# Homo sapiens A0A0G2JRQ6 (Ig-like domain-containing protein)

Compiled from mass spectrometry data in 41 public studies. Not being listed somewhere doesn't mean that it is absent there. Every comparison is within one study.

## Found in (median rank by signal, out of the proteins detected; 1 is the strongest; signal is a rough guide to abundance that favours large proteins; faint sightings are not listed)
• drain fluid; #140 of 1500 (1 study)
• surgical drain fluid; #170 of 1700 (1 study)
• bronchoalveolar lavage fluid; #200 of 1400 (2 studies, 150 to 240)
• meninges; #410 of 3100 (1 study)
• blood plasma; #160 of 380 (15 studies, middle half 130 to 200)
• amniotic fluid; #390 of 1800 (1 study)
• aqueous humor; #250 of 640 (2 studies, 210 to 290)
• synovial fluid; #180 of 310 (1 study)
• blood plasma (Homo sapiens with Severe acute respiratory syndrome coronavirus 2); #190 of 290 (1 study)
• skull; #750 of 4200 (2 studies, 170 to 1300)
• vitreous humor; #360 of 600 (2 studies, 300 to 430)
• thoracic aorta; #1500 of 6800 (1 study)
• uterine fluid; #870 of 2400 (1 study)
• pelvis; #1600 of 5400 (1 study)
• vertebra; #1700 of 5700 (1 study)
• skull bone marrow; #1500 of 4300 (1 study)
• tear fluid; #1200 of 2600 (2 studies, 180 to 2200)
• mitral valve; #1400 of 3000 (1 study)
• colon goblet cells; #2400 of 6800 (1 study)
• heart; #2200 of 4400 (1 study)
• vertebra bone marrow; #2500 of 5400 (1 study)
• pancreas; #3200 of 6400 (1 study)
• colon organoids; #3700 of 7500 (1 study)
• pelvis bone marrow; #3300 of 5500 (1 study)
• pancreatic tumor; #5100 of 7600 (1 study)
• colorectal tumor; #6700 of 10000 (1 study)

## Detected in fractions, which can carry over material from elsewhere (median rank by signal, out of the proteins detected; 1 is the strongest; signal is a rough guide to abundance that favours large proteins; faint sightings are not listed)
• urine, extracellular vesicles; #230 of 2800 (2 studies, 120 to 340)
• blood serum, extracellular vesicles (Homo sapiens with Mycobacterium tuberculosis); #98 of 390 (1 study)
• blood serum, extracellular vesicles; #97 of 370 (1 study)

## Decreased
• myelomeningocele vs healthy fetuses, in amniotic fluid supernatant from human fetal pregnancies: 2.5-fold (n=18)

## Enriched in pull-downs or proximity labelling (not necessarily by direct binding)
• streptolysin O pull-down vs GFP pull-down, in pooled human plasma affinity-enriched on Strep-Tactin resin with a tagged bait: quantified only in SLO bait (n=3, technical repeats)
• streptolysin O pull-down vs GFP pull-down, 50% plasma, in pooled human plasma affinity-enriched on Strep-Tactin resin with a tagged bait: quantified only in SLO 50% (n=3, technical repeats)
• streptolysin O pull-down vs C5a peptidase pull-down, 50% plasma, in pooled human plasma affinity-enriched on Strep-Tactin resin with a tagged bait: quantified only in SLO 50% (n=3, technical repeats)
• streptolysin O pull-down vs GFP pull-down, undiluted plasma, in pooled human plasma affinity-enriched on Strep-Tactin resin with a tagged bait: quantified only in SLO 100% (n=3, technical repeats)
• streptolysin O pull-down vs GFP alone, undiluted plasma, in Strep-Tactin pull-downs from pooled human blood plasma: quantified only in SLO undiluted (n=3, technical repeats)
• C5a peptidase pull-down vs GFP alone, undiluted plasma, in Strep-Tactin pull-downs from pooled human blood plasma: quantified only in C5AP undiluted (n=3, technical repeats)
• streptolysin O pull-down vs GFP alone, plasma diluted to 50%, in Strep-Tactin pull-downs from pooled human blood plasma: quantified only in SLO 50% (n=3, technical repeats)
• C5a peptidase pull-down vs GFP alone, plasma diluted to 50%, in Strep-Tactin pull-downs from pooled human blood plasma: quantified only in C5AP 50% (n=3, technical repeats)

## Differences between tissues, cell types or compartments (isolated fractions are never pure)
• extracellular vesicles vs neat plasma, in Homo sapiens blood plasma: 8.1-fold higher (n=2, technical repeats)